== 40S ribosomal protein S4 (A0A3Q7F1W7) in Solanum lycopersicum ==

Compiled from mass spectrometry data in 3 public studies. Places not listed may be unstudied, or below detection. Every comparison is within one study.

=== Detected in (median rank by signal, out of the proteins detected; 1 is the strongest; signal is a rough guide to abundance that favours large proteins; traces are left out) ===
stamen	#200 of 2100 (1 study)
leaf	#390 of 2100 (1 study)

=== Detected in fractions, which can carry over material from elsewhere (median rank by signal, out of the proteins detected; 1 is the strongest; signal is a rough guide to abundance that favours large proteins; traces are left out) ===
phloem exudate	#190 of 1900 (1 study)